## URGCP Upregulator of cell proliferation, Chlorocebus sabaeus

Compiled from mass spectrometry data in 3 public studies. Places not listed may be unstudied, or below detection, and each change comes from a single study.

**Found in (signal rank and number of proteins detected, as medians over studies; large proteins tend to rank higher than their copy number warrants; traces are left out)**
- Vero E6 cells: rank 2500 of 4000 (1 study)
- Vero E6 cells (Chlorocebus sabaeus with Severe acute respiratory syndrome coronavirus 2): rank 3600 of 5200 (2 studies, 2900 to 4300)
- COS-7 cells: rank 4700 of 7900 (1 study)